== RuvB-like 1 (RUVBL1), Homo sapiens (entries 1 to 247 of 1237) ==

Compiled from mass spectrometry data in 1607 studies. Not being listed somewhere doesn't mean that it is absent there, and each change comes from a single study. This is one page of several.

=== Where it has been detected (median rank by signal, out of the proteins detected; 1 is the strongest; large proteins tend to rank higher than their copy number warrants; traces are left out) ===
cultured breast cell line: rank 48 of 6900 (1 study)
PSN1 cells: rank 76 of 8900 (1 study)
1321N1 cells: rank 160 of 11000 (1 study)
nasal epithelium ALI culture (Homo sapiens with Severe acute respiratory syndrome coronavirus 2): rank 120 of 4300 (1 study)
nasal epithelium ALI culture: rank 130 of 4300 (1 study)
Flp-In 293 cells: rank 190 of 7700 (1 study)
medulloblastoma tumor: rank 200 of 8300 (1 study)
low-grade serous ovarian cancer cells: rank 130 of 3400 (1 study)
air-liquid interface bronchial epithelial cultures (Homo sapiens with Rhinovirus C): rank 95 of 1900 (1 study)
SaOS-2 cells: rank 160 of 5400 (2 studies, 84 to 240)
cancer cell lines: rank 190 of 6900 (2 studies, 160 to 220)
sperm: rank 120 of 2600 (9 studies, middle half 110 to 140)
differentiated neurons: rank 130 of 3200 (1 study)
BT40 cells: rank 160 of 4600 (1 study)
MD55A3 cells: rank 210 of 7700 (1 study)
neural stem cells: rank 220 of 8400 (2 studies, 180 to 270)
medulloblastoma: rank 220 of 7700 (2 studies, 190 to 250)
A431/CCKBR cells: rank 150 of 3500 (1 study)
small airway: rank 130 of 2600 (1 study)
MOLT-4 cells: rank 190 of 5600 (2 studies)
HMy2.C1R cells: rank 230 of 7700 (1 study)
mesangial cells: rank 220 of 6800 (1 study)
cultured cancer cells: rank 250 of 8300 (1 study)
SW1990 cells: rank 230 of 7000 (1 study)
Expi293F cells: rank 160 of 3400 (1 study)
A375 cells: rank 210 of 5600 (16 studies, middle half 170 to 260)
TIG-3 cells: rank 230 of 6700 (1 study)
SCaBER cells: rank 210 of 5400 (1 study)
HEK293 Flp-In cells: rank 270 of 8400 (1 study)
differentiated neural progenitor cells: rank 220 of 5900 (1 study)
T-REx-293 cells: rank 250 of 7100 (2 studies, 210 to 290)
Panc 10.05 cells: rank 220 of 5500 (1 study)
MEG-01 cells: rank 250 of 7300 (2 studies, 230 to 280)
HMC3 cells: rank 270 of 8100 (2 studies, 200 to 340)
H441 cells: rank 260 of 7600 (3 studies, 250 to 740)
Calu-3 cells (Homo sapiens with Severe acute respiratory syndrome coronavirus 2): rank 260 of 7400 (4 studies, 230 to 330)
HEL92.1.7 cells: rank 240 of 5800 (1 study)
SNU-C5 cells (Homo sapiens with Escherichia coli): rank 290 of 9100 (1 study)
OCI-Ly1 cells: rank 270 of 7900 (1 study)
SK-MEL-147 cells: rank 280 of 8000 (1 study)
A375R cells: rank 240 of 5600 (1 study)
SH-SY5Y cells: rank 260 of 7100 (16 studies, middle half 220 to 320)
SW480 cells: rank 250 of 6500 (9 studies, middle half 250 to 340)
COR-L24 cells: rank 290 of 8500 (1 study)
brainstem organoids: rank 170 of 3000 (1 study)
SIG-M5 cells: rank 240 of 5800 (1 study)
LS1034 cells: rank 280 of 7900 (1 study)
A431 cells: rank 250 of 6200 (4 studies, 240 to 350)
A1847 cells: rank 210 of 4400 (1 study)
OKF6/TERT1 cells: rank 210 of 4100 (1 study)
iPSC-derived astrocytes (Homo sapiens with JC polyomavirus): rank 280 of 7600 (1 study)
MIA PaCa-2 cells: rank 230 of 5100 (13 studies, middle half 180 to 280)
SNU-C5 cells: rank 290 of 8000 (1 study)
HFFF-TERT fibroblasts (Homo sapiens with human cytomegalovirus): rank 250 of 5800 (1 study)
Ewing sarcoma xenograft tumors (Homo sapiens with Mus musculus): rank 240 of 5600 (1 study)
A673 cells: rank 250 of 5900 (2 studies, 230 to 270)
UM-UC-3 cells: rank 210 of 4100 (2 studies, 130 to 290)
KMS-34 cells: rank 220 of 4700 (1 study)
HT-1080 cells: rank 230 of 5000 (5 studies, 200 to 360)
HCT116 cells: rank 240 of 5100 (34 studies, middle half 180 to 290)
cholangiocytes: rank 290 of 7500 (1 study)
NIH:OVCAR-3 cells: rank 240 of 4900 (1 study)
SW480 and SW620 cells: rank 200 of 3700 (1 study)
THP-1 macrophages (Homo sapiens with Vaccinia virus): rank 280 of 7200 (1 study)
HEK293A cells: rank 220 of 4400 (1 study)
GP2d cells: rank 270 of 6200 (1 study)
imBMEP-A cells: rank 200 of 3500 (1 study)
H4 cells: rank 250 of 5100 (1 study)
NCI-H838 cells: rank 190 of 3100 (1 study)
N/TERT keratinocytes: rank 240 of 4700 (1 study)
Panc-1 cells: rank 260 of 5300 (9 studies, middle half 240 to 300)
MV4-11 cells: rank 280 of 6300 (6 studies, 200 to 890)
T2 cells: rank 240 of 4700 (1 study)
Ewing sarcoma cells: rank 300 of 7300 (1 study)
naive pluripotent stem cells: rank 230 of 4300 (1 study)
KM12SM cells: rank 290 of 6700 (1 study)
HPB-ALL cells: rank 200 of 3200 (1 study)
RD cells: rank 310 of 7700 (2 studies, 300 to 320)
NCI-H23 cells: rank 260 of 5400 (2 studies, 230 to 300)
RS4;11 cells: rank 280 of 5800 (1 study)
QBI-293 cells: rank 300 of 7000 (1 study)
KG-1 cells: rank 280 of 6000 (1 study)
KYSE-270 cells: rank 330 of 8300 (1 study)
VM-Cub-1 cells: rank 180 of 2400 (1 study)
NCI-H660 cells: rank 350 of 9500 (1 study)
colorectal cancer organoids: rank 250 of 4600 (4 studies, 210 to 610)
internal thoracic artery endothelial cells: rank 200 of 3000 (1 study)
A2780 cells: rank 280 of 6100 (4 studies, 160 to 410)
OPM-2 cells: rank 330 of 8100 (1 study)
ME-1 cells: rank 280 of 5800 (1 study)
MUTZ-3 cells: rank 240 of 4200 (1 study)
ML-2 cells: rank 280 of 5800 (1 study)
293T cells (Homo sapiens with Severe acute respiratory syndrome coronavirus 2): rank 320 of 7600 (1 study)
293T cells: rank 270 of 5400 (2 studies, 230 to 310)
NCM460 cells: rank 140 of 1300 (1 study)
BLM cells: rank 330 of 7700 (1 study)
Hep3B2.1-7 cells: rank 300 of 6600 (1 study)
Flp-In T-REx 293 cells: rank 340 of 8300 (1 study)
cortical organoids: rank 260 of 4800 (5 studies, 220 to 490)
MelJuSo cells: rank 270 of 5000 (2 studies, 210 to 320)
iPSC-derived neuronal cells: rank 330 of 7600 (1 study)
SW1710 cells: rank 190 of 2500 (1 study)
AMO-1 cells: rank 240 of 3900 (2 studies, 190 to 290)
SK-N-SH cells (Homo sapiens with Severe acute respiratory syndrome coronavirus 2): rank 260 of 4600 (1 study)
Calu-3 cells: rank 330 of 7400 (2 studies, 280 to 370)
tumor pericytes: rank 280 of 5600 (1 study)
HAP1 cells: rank 320 of 7000 (12 studies, middle half 260 to 400)
HEK293 cells: rank 280 of 5300 (54 studies, middle half 220 to 350)
embryonic stem cells: rank 320 of 7100 (6 studies, 230 to 560)
SET-2 cells: rank 300 of 5900 (1 study)
EA.hy926 cells: rank 340 of 7900 (2 studies, 260 to 430)
NCI-H929 cells: rank 360 of 8500 (1 study)
OCI-AML5 cells: rank 300 of 5900 (1 study)
H4 neuroglioma cells: rank 230 of 3500 (1 study)
A549-ACE2 cells (Homo sapiens with Severe acute respiratory syndrome coronavirus 2): rank 290 of 5700 (3 studies, 210 to 610)
fibroblasts (Homo sapiens with human cytomegalovirus): rank 320 of 6600 (1 study)
SU.86.86 cells: rank 350 of 7900 (1 study)
Ramos cells: rank 260 of 4500 (5 studies, 180 to 570)
A549-ACE2 cells: rank 300 of 5700 (3 studies, 220 to 560)
HEK293T cells: rank 270 of 4700 (50 studies, middle half 190 to 360)
143B cells: rank 270 of 4500 (1 study)
RKO cells: rank 290 of 5200 (9 studies, middle half 260 to 340)
SK-N-SH cells (Homo sapiens with Japanese encephalitis virus): rank 230 of 3200 (1 study)
BE(2)-C cells: rank 300 of 5400 (2 studies, 250 to 340)
SK-N-BE(2)-C cells: rank 280 of 4700 (1 study)
EGI-1 cells: rank 310 of 5800 (1 study)
embryoid bodies: rank 340 of 7200 (1 study)
CCRF-CEM cells: rank 240 of 3600 (1 study)
22Rv1 cells: rank 290 of 5100 (9 studies, middle half 230 to 320)
urothelial tumor cells: rank 250 of 3700 (1 study)
NB4 cells: rank 290 of 4900 (2 studies, 260 to 320)
SUM159PT cells: rank 310 of 5600 (6 studies, 160 to 540)
testis: rank 260 of 3900 (2 studies, 220 to 300)
induced pluripotent stem cells: rank 340 of 7000 (20 studies, middle half 270 to 460)
AML blasts: rank 310 of 5800 (2 studies, 180 to 450)
A549-hACE2 cells (Homo sapiens with Severe acute respiratory syndrome coronavirus 2): rank 340 of 6700 (1 study)
urothelial tumoroids: rank 260 of 3800 (1 study)
SK-N-SH cells: rank 240 of 3300 (1 study)
JJN-3 cells: rank 380 of 8400 (1 study)
OE33 cells: rank 280 of 4600 (2 studies, 210 to 360)
neural progenitor cells: rank 320 of 5700 (5 studies, 180 to 500)
OV81.2 cells: rank 350 of 7200 (1 study)
MM6 cells: rank 320 of 5900 (1 study)
NALM-6 cells: rank 380 of 8100 (1 study)
LPS141 cells: rank 340 of 6600 (1 study)
U1 cells (Homo sapiens with Human immunodeficiency virus 1): rank 340 of 6400 (1 study)
MDA-MB-231-LM2 cells: rank 320 of 5600 (1 study)
NB1 cells: rank 390 of 8300 (2 studies, 350 to 420)
A549-hACE2 cells: rank 350 of 6700 (1 study)
SK-N-SH cells (Homo sapiens with West Nile virus): rank 240 of 3200 (1 study)
SUIT-2.028 cells: rank 180 of 1700 (1 study)
C1R cells: rank 200 of 2200 (1 study)
BT12 cells: rank 210 of 2400 (1 study)
HCC827 cells: rank 290 of 4500 (2 studies, 210 to 370)
LP-1 cells: rank 390 of 8100 (1 study)
SK-MEL-2 cells: rank 350 of 6600 (1 study)
ALL-SIL cells: rank 250 of 3300 (1 study)
iPSC-derived midbrain progenitor cells: rank 350 of 6700 (1 study)
SCC13 cells: rank 290 of 4400 (1 study)
epithelial cells: rank 230 of 2900 (1 study)
iPSC-derived cardiac cells: rank 360 of 6800 (1 study)
OVCAR-3 cells: rank 370 of 7300 (3 studies, 330 to 440)
LUHMES cells: rank 300 of 4700 (2 studies, 240 to 360)
KM12C cells: rank 360 of 6800 (1 study)
SW620 cells: rank 310 of 5000 (6 studies, 210 to 720)
bladder cancer cell lines: rank 310 of 4900 (1 study)
HCC1937 cells: rank 280 of 4100 (1 study)
HCA2 fibroblasts: rank 200 of 2000 (1 study)
NCI-H1568 cells: rank 370 of 7200 (1 study)
trophectoderm-like cells: rank 410 of 8600 (1 study)
A549 cells (Homo sapiens with Human adenovirus C serotype 5): rank 330 of 5600 (1 study)
PL-21 cells: rank 340 of 5700 (1 study)
cerebral organoids: rank 330 of 5400 (9 studies, middle half 270 to 450)
TEX cells: rank 370 of 6800 (1 study)
HCC38 cells: rank 140 of 960 (1 study)
H1299 cells: rank 380 of 7300 (3 studies, 190 to 700)
telencephalic organoids: rank 350 of 5900 (1 study)
pluripotent stem cells: rank 340 of 5600 (1 study)
HCCLM3 cells: rank 350 of 5800 (1 study)
MEL202 R625G-DEG cells: rank 400 of 7900 (1 study)
H9 embryonic stem cells: rank 310 of 4600 (1 study)
honeycomb cyst airway: rank 270 of 3500 (1 study)
JHOC-5 cells: rank 380 of 6900 (2 studies, 330 to 420)
SK-N-BE(2) cells: rank 370 of 6600 (2 studies, 240 to 500)
OE19 cells: rank 260 of 3200 (1 study)
iPSC-derived neural cells: rank 420 of 8300 (1 study)
NCH82 cells: rank 230 of 2600 (1 study)
pancreatic cancer cells: rank 360 of 6300 (3 studies, 120 to 470)
C-33 A cells: rank 170 of 1400 (1 study)
C-28/I2 cells: rank 280 of 3800 (1 study)
K562 cells: rank 350 of 5900 (24 studies, middle half 300 to 470)
NT2 cells: rank 360 of 6100 (2 studies, 300 to 420)
NCI-H1650 cells: rank 270 of 3300 (1 study)
PL45 cells: rank 230 of 2500 (1 study)
lymphoma cell lines: rank 440 of 9100 (1 study)
lentoid bodies: rank 430 of 8700 (1 study)
iPSC-derived neurons: rank 380 of 6800 (6 studies, 280 to 1100)
SF188 cells: rank 240 of 2800 (1 study)
Patu-T cells: rank 240 of 2800 (1 study)
NCI-H1975 cells: rank 340 of 5500 (2 studies, 300 to 390)
Kasumi-1 cells: rank 310 of 4500 (3 studies, 290 to 320)
SD-1 cells: rank 350 of 5700 (1 study)
CD34+ hematopoietic stem/progenitor cells: rank 390 of 7000 (1 study)
RT-112 cells: rank 240 of 2600 (2 studies, 190 to 280)
EOL-1 cells: rank 360 of 5900 (1 study)
DU145 cells: rank 370 of 6200 (2 studies, 360 to 380)
peripheral blood leukocytes: rank 300 of 4100 (1 study)
lung microvascular endothelial cells: rank 320 of 4600 (1 study)
upper respiratory tract swabs (Homo sapiens with Severe acute respiratory syndrome coronavirus 2): rank 160 of 1200 (1 study)
colon cancer cells: rank 370 of 6100 (1 study)
SNU-423 cells: rank 380 of 6600 (1 study)
Merkel cell carcinoma xenograft tumor (Homo sapiens with Mus musculus): rank 490 of 11000 (1 study)
skin tumor: rank 380 of 6500 (1 study)
MKL-1 cells (Homo sapiens with Merkel cell polyomavirus): rank 300 of 3900 (1 study)
BT-20 cells: rank 370 of 6000 (2 studies, 310 to 430)
KG-1a cells: rank 370 of 6000 (1 study)
HK-2 cells (Homo sapiens with Severe acute respiratory syndrome coronavirus 2): rank 310 of 4300 (1 study)
UMRC-2 cells: rank 230 of 2400 (1 study)
OVSAHO cells: rank 340 of 5000 (1 study)
ES-2 cells: rank 330 of 4800 (1 study)
OECM-1 cells: rank 390 of 6700 (1 study)
P12-ICHIKAWA cells: rank 280 of 3300 (1 study)
peripheral blood leukemia cells: rank 360 of 5600 (3 studies, 340 to 390)
QH cells: rank 290 of 3500 (1 study)
JeKo-1 cells: rank 360 of 5500 (1 study)
Hs 578T cells: rank 360 of 5600 (2 studies)
RD cells (Homo sapiens with Enterovirus A71): rank 250 of 2600 (1 study)
PLB-985 cells: rank 370 of 5900 (1 study)
1BR3-hTERT cells: rank 420 of 7400 (1 study)
stem cell-derived cerebral organoids: rank 360 of 5600 (1 study)
skeletal muscle organoids: rank 150 of 920 (1 study)
A549 cells (Homo sapiens with Severe acute respiratory syndrome coronavirus 2): rank 310 of 4100 (4 studies, 240 to 600)
hematopoietic stem cells: rank 290 of 3500 (1 study)
mobilized peripheral blood CD34+ cells: rank 450 of 8300 (1 study)
A549 cells: rank 390 of 6100 (32 studies, middle half 290 to 470)
double-positive cells: rank 380 of 5800 (1 study)
HL-60 cells: rank 340 of 4600 (6 studies, 100 to 480)
LM3 cells: rank 360 of 5300 (1 study)
NCI-H2030 cells: rank 380 of 5600 (2 studies, 260 to 490)
A549 cells (Homo sapiens with Influenza B virus): rank 370 of 5300 (1 study)
KARPAS-45 cells: rank 290 of 3400 (1 study)
trophoblast stem cells: rank 370 of 5200 (2 studies, 280 to 460)
VCaP cells: rank 400 of 6300 (2 studies, 370 to 430)
T47D cells: rank 330 of 4300 (8 studies, middle half 280 to 390)
PNT1A cells: rank 370 of 5300 (1 study)
gastric cancer cell lines: rank 440 of 7500 (1 study)
SKOV3-IP1 cells: rank 410 of 6300 (1 study)